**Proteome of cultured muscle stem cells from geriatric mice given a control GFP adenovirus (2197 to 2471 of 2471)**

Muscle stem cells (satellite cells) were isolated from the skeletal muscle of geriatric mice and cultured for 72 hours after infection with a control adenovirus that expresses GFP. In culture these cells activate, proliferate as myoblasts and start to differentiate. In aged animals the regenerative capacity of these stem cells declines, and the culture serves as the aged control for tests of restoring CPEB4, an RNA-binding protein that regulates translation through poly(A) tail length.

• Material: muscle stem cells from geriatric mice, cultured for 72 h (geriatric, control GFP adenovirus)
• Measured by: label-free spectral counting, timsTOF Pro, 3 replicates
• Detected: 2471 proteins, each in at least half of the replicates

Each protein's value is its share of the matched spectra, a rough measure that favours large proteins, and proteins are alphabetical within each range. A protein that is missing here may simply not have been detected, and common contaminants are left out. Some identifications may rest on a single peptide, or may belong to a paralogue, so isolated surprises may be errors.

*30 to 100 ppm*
gene	description
Abi1	Abl interactor 1
Abitram	Protein Abitram
Acad10	Acyl-CoA dehydrogenase family member 10
Acads	Short-chain specific acyl-CoA dehydrogenase, mitochondrial
Acadsb	Short/branched chain specific acyl-CoA dehydrogenase, mitochondrial
Adnp	Activity-dependent neuroprotector homeobox protein
Afg2a	ATPase family gene 2 protein homolog A
Akr1e2	1,5-anhydro-D-fructose reductase
Aldh16a1	Aldehyde dehydrogenase family 16 member A1
Amacr	Alpha-methylacyl-CoA racemase
Ankrd34c	Ankyrin repeat domain-containing protein 34C
Apoo	MICOS complex subunit Mic26
Araf	Serine/threonine-protein kinase A-Raf
Arf6	ADP-ribosylation factor 6
Arih1	E3 ubiquitin-protein ligase ARIH1
Arl2	ADP-ribosylation factor-like protein 2
Armt1	Damage-control phosphatase ARMT1
As3mt	Arsenite methyltransferase
Atox1	Copper transport protein ATOX1
Atp6ap1	V-type proton ATPase subunit S1
Atp6v0d1	V-type proton ATPase subunit d 1
Babam1	BRISC and BRCA1-A complex member 1
Bckdha	2-oxoisovalerate dehydrogenase subunit alpha, mitochondrial
Bckdk	Branched-chain alpha-ketoacid dehydrogenase kinase
Bnip1	Vesicle transport protein SEC20
Bola2	BolA-like protein 2
Bphl	Serine hydrolase BPHL
C1rb/C1ra	Complement C1r-B subcomponent
C2	Complement C2
Casp7	Caspase-7
Cbfb	Core-binding factor subunit beta
Cbl	E3 ubiquitin-protein ligase CBL
Cbs	Cystathionine beta-synthase
Ccdc134	Coiled-coil domain-containing protein 134
Ccdc86	Coiled-coil domain-containing protein 86
Ccdc90b	Coiled-coil domain-containing protein 90B, mitochondrial
Cd151	CD151 antigen
Cd47	Leukocyte surface antigen CD47
Cd82	CD82 antigen
Cdc123	Translation initiation factor eIF2 assembly protein
Cdh13	Cadherin-13
Cdk11b	Cyclin-dependent kinase 11B
Cfdp1	Craniofacial development protein 1
Champ1	Chromosome alignment-maintaining phosphoprotein 1
Ciao1	Probable cytosolic iron-sulfur protein assembly protein CIAO1
Clns1a	Methylosome subunit pICln
Clpb	Mitochondrial disaggregase
Cnot10	CCR4-NOT transcription complex subunit 10
Cops8	COP9 signalosome complex subunit 8
Cops9	COP9 signalosome complex subunit 9
Coro6	Coronin-6
Crtap	Cartilage-associated protein
Ctcf	Transcriptional repressor CTCF
Dcaf13	DDB1- and CUL4-associated factor 13
Dctn4	Dynactin subunit 4
Dhrs4	Dehydrogenase/reductase SDR family member 4
Dhrs7b	Dehydrogenase/reductase SDR family member 7B
Dhx57	Putative ATP-dependent RNA helicase DHX57
Dipk2a	Divergent protein kinase domain 2A
Dnajc25	DnaJ homolog subfamily C member 25
Dnajc9	DnaJ homolog subfamily C member 9
Dpep1	Dipeptidase 1
Dus3l	tRNA-dihydrouridine(47) synthase [NAD(P)(+)]-like
Dusp3	Dual specificity protein phosphatase 3
Dvl2/Dvl3	Segment polarity protein dishevelled homolog DVL-2
Dyrk1a	Dual specificity tyrosine-phosphorylation-regulated kinase 1A
E2f4	Transcription factor E2F4
Ebp	3-beta-hydroxysteroid-Delta(8),Delta(7)-isomerase
Ece1	Endothelin-converting enzyme 1
Ech1	Delta(3,5)-Delta(2,4)-dienoyl-CoA isomerase, mitochondrial
Edem3	ER degradation-enhancing alpha-mannosidase-like protein 3
Eef1e1	Eukaryotic translation elongation factor 1 epsilon-1
Ehd2	EH domain-containing protein 2
Eif2b1	Translation initiation factor eIF2B subunit alpha
Eif2b4	Translation initiation factor eIF2B subunit delta
Eif2s3y	Eukaryotic translation initiation factor 2 subunit 3, Y-linked
Epn2	Epsin-2
Erp44	Endoplasmic reticulum resident protein 44
Exosc3	Exosome complex component RRP40
F13a1	Coagulation factor XIII A chain
Faim	Fas apoptotic inhibitory molecule 1
Fech	Ferrochelatase, mitochondrial
Filip1l	Filamin A-interacting protein 1-like
Fkbp8	Peptidyl-prolyl cis-trans isomerase FKBP8
Flt4	Vascular endothelial growth factor receptor 3
Gcc2	GRIP and coiled-coil domain-containing protein 2
Gcsh	Glycine cleavage system H protein, mitochondrial
Gemin5	Gem-associated protein 5
Gipc1	PDZ domain-containing protein GIPC1
Gmppb	Mannose-1-phosphate guanylyltransferase catalytic subunit beta
Gnl3l	Guanine nucleotide-binding protein-like 3-like protein
Gns	N-acetylglucosamine-6-sulfatase
Gse1	Genetic suppressor element 1
Gtpbp1	GTP-binding protein 1
Gys1	Glycogen [starch] synthase, muscle
Habp2	Factor VII-activating protease
Hm13	Signal peptide peptidase
Hspa13	Heat shock 70 kDa protein 13
Hspbp1	Hsp70-binding protein 1
Idh3g	Isocitrate dehydrogenase [NAD] subunit gamma 1, mitochondrial
Ifitm3	Interferon-induced transmembrane protein 3
Ik	Protein Red
Inpp1	Inositol polyphosphate 1-phosphatase
Ipo8	Importin-8
Itch	E3 ubiquitin-protein ligase Itchy
Itpa	Inosine triphosphate pyrophosphatase
Jam3	Junctional adhesion molecule C
Kdm3b	Lysine-specific demethylase 3B
Kiaa1210	Acrosomal protein KIAA1210
Kif1b	Kinesin-like protein KIF1B
Klhdc4	Kelch domain-containing protein 4
Kntc1	Kinetochore-associated protein 1
Kpna1	Importin subunit alpha-5
Lamp2	Lysosome-associated membrane glycoprotein 2
Lamtor3	Ragulator complex protein LAMTOR3
Lbr	Delta(14)-sterol reductase LBR
Lgmn	Legumain
Limd2	LIM domain-containing protein 2
Lsm5	U6 snRNA-associated Sm-like protein LSm5
Ltbp1	Latent-transforming growth factor beta-binding protein 1
Ltn1	E3 ubiquitin-protein ligase listerin
Lypla1	Acyl-protein thioesterase 1
Maip1	m-AAA protease-interacting protein 1, mitochondrial
Maob	Amine oxidase [flavin-containing] B
Mapk3	Mitogen-activated protein kinase 3
Mapkap1	Target of rapamycin complex 2 subunit MAPKAP1
Mical2	[F-actin]-monooxygenase MICAL2
Micall1	MICAL-like protein 1
Micos13	MICOS complex subunit MIC13
Morc3	MORC family CW-type zinc finger protein 3
Mpp1	55 kDa erythrocyte membrane protein
Mrpl19	Large ribosomal subunit protein bL19m
Mrpl2	Large ribosomal subunit protein uL2m
Mrpl3	Large ribosomal subunit protein uL3m
Mrpl39	Large ribosomal subunit protein mL39
Mrpl45	Large ribosomal subunit protein mL45
Mrps10	Small ribosomal subunit protein uS10m
Mrps16	Small ribosomal subunit protein bS16m
Mrps18b	Small ribosomal subunit protein mS40
Mrps2	Small ribosomal subunit protein uS2m
Mtch2	Mitochondrial carrier homolog 2
Mtx1	Metaxin-1
Mypn	Myopalladin
Ndufaf4	NADH dehydrogenase [ubiquinone] 1 alpha subcomplex assembly factor 4
Ndufb4	NADH dehydrogenase [ubiquinone] 1 beta subcomplex subunit 4
Ndufv1	NADH dehydrogenase [ubiquinone] flavoprotein 1, mitochondrial
Nfu1	NFU1 iron-sulfur cluster scaffold homolog, mitochondrial
Nopchap1	NOP protein chaperone 1
Nosip	Nitric oxide synthase-interacting protein
Nqo2	Ribosyldihydronicotinamide dehydrogenase [quinone]
Nsd2	Histone-lysine N-methyltransferase NSD2
Nsl1	Kinetochore-associated protein NSL1 homolog
Nubp1	Cytosolic Fe-S cluster assembly factor NUBP1
Nup43	Nucleoporin Nup43
Nup85	Nuclear pore complex protein Nup85
Osbpl9	Oxysterol-binding protein-related protein 9
Otud4	OTU domain-containing protein 4
Paip1	Polyadenylate-binding protein-interacting protein 1
Pals2	Protein PALS2
Pam16	Mitochondrial import inner membrane translocase subunit TIM16
Pcyox1l	Prenylcysteine oxidase 1-like
Pdcl3	Phosducin-like protein 3
Pdlim4	PDZ and LIM domain protein 4
Pdxk	Pyridoxal kinase
Pgam5	Serine/threonine-protein phosphatase PGAM5, mitochondrial
Pgm5	Phosphoglucomutase-like protein 5
Pgrmc1	Membrane-associated progesterone receptor component 1
Phactr4	Phosphatase and actin regulator 4
Phox2b	Paired mesoderm homeobox protein 2B
Plod1	Procollagen-lysine,2-oxoglutarate 5-dioxygenase 1
Plp2	Proteolipid protein 2
Plrg1	Pleiotropic regulator 1
Pmm2	Phosphomannomutase 2
Pmpca	Mitochondrial-processing peptidase subunit alpha
Poglut1	Protein O-glucosyltransferase 1
Pon3	Serum paraoxonase/lactonase 3
Ppp1r8	Nuclear inhibitor of protein phosphatase 1
Ppp4r2	Serine/threonine-protein phosphatase 4 regulatory subunit 2
Preb	Guanine nucleotide-exchange factor SEC12
Prpf4	U4/U6 small nuclear ribonucleoprotein Prp4
Psmd9	26S proteasome non-ATPase regulatory subunit 9
Psme4	Proteasome activator complex subunit 4
Psph	Phosphoserine phosphatase
Ptp4a2/Ptp4a1	Protein tyrosine phosphatase type IVA 2
Ptpn2	Tyrosine-protein phosphatase non-receptor type 2
Pum2	Pumilio homolog 2
Pwp2	Periodic tryptophan protein 2 homolog
Rab8a	Ras-related protein Rab-8A
Rabggta	Geranylgeranyl transferase type-2 subunit alpha
Rad21	Double-strand-break repair protein rad21 homolog
Rad50	DNA repair protein RAD50
Rcl1	RNA 3'-terminal phosphate cyclase-like protein
Rcor3/Rcor1	REST corepressor 3
Rgs12	Regulator of G-protein signaling 12
Rhog	Rho-related GTP-binding protein RhoG
Rin3	Ras and Rab interactor 3
Riox2	Ribosomal oxygenase 2
Rpap1	RNA polymerase II-associated protein 1
Rpap3	RNA polymerase II-associated protein 3
Rpe	Ribulose-phosphate 3-epimerase
Rpl32	Large ribosomal subunit protein eL32
Rpl36a	Large ribosomal subunit protein eL42
Rrp7a	Ribosomal RNA-processing protein 7 homolog A
Rtf1	RNA polymerase-associated protein RTF1 homolog
Rtn3	Reticulon-3
S100a13	Protein S100-A13
Saal1	Protein SAAL1
Scly	Selenocysteine lyase
Scrn1	Secernin-1
Sdf4	45 kDa calcium-binding protein
Sdhc	Succinate dehydrogenase cytochrome b560 subunit, mitochondrial
Sec11a	Signal peptidase complex catalytic subunit SEC11A
Septin10	Septin-10
Shc1	SHC-transforming protein 1
Shmt1	Serine hydroxymethyltransferase, cytosolic
Sin3a	Paired amphipathic helix protein Sin3a
Slain2	SLAIN motif-containing protein 2
Slc7a1	High affinity cationic amino acid transporter 1
Smarcc2	SWI/SNF complex subunit SMARCC2
Smpx	Small muscular protein
Sparc	SPARC
Spats2	Spermatogenesis-associated serine-rich protein 2
Spc24	Kinetochore protein Spc24
Spg21	Maspardin
Spryd7	SPRY domain-containing protein 7
Srsf9	Serine/arginine-rich splicing factor 9
Ssr1	Translocon-associated protein subunit alpha
Ssr3	Translocon-associated protein subunit gamma
Stk26/Stk24/Stk25	Serine/threonine-protein kinase 26
Stk39	STE20/SPS1-related proline-alanine-rich protein kinase
Stt3b	Dolichyl-diphosphooligosaccharide--protein glycosyltransferase subunit STT3B
Stx5	Syntaxin-5
Stx8	Syntaxin-8
Sun2	SUN domain-containing protein 2
Syne1	Nesprin-1
Tatdn1	Deoxyribonuclease TATDN1
Tbc1d1	TBC1 domain family member 1
Tbcd	Tubulin-specific chaperone D
Tecr	Very-long-chain enoyl-CoA reductase
Tex10	Testis-expressed protein 10
Tfdp1	Transcription factor Dp-1
Tgfb1i1	Transforming growth factor beta-1-induced transcript 1 protein
Tigar	Fructose-2,6-bisphosphatase TIGAR
Timm9	Mitochondrial import inner membrane translocase subunit Tim9
Timmdc1	Complex I assembly factor TIMMDC1, mitochondrial
Tkfc	Triokinase/FMN cyclase
Tm9sf4	Transmembrane 9 superfamily member 4
Tmem129	E3 ubiquitin-protein ligase TM129
Tom1l2	TOM1-like protein 2
Tor1a	Torsin-1A
Tor1aip2	Torsin-1A-interacting protein 2
Tradd	Tumor necrosis factor receptor type 1-associated DEATH domain protein
Trim56	E3 ubiquitin-protein ligase TRIM56
Trim63	E3 ubiquitin-protein ligase TRIM63
Trmt10a	tRNA methyltransferase 10 homolog A
Tsr2	Pre-rRNA-processing protein TSR2 homolog
Tubgcp4	Gamma-tubulin complex component 4
Txnrd3	Thioredoxin reductase 3
Uap1l1	UDP-N-acetylhexosamine pyrophosphorylase-like protein 1
Ubxn4	UBX domain-containing protein 4
Uchl5	Ubiquitin carboxyl-terminal hydrolase isozyme L5
Uri1	Unconventional prefoldin RPB5 interactor
Uxs1	UDP-glucuronic acid decarboxylase 1
Vat1	Synaptic vesicle membrane protein VAT-1 homolog
Vps13c	Intermembrane lipid transfer protein VPS13C
Vps50	Syndetin
Wdr43	WD repeat-containing protein 43
Wdr81	WD repeat-containing protein 81
Wdr82	WD repeat-containing protein 82
Xirp2	Xin actin-binding repeat-containing protein 2
Xpnpep3	Xaa-Pro aminopeptidase 3
Yrdc	Threonylcarbamoyl-AMP synthase
Znf330	Zinc finger protein 330
Zng1	Zinc-regulated GTPase metalloprotein activator 1
Zyg11b	Protein zyg-11 homolog B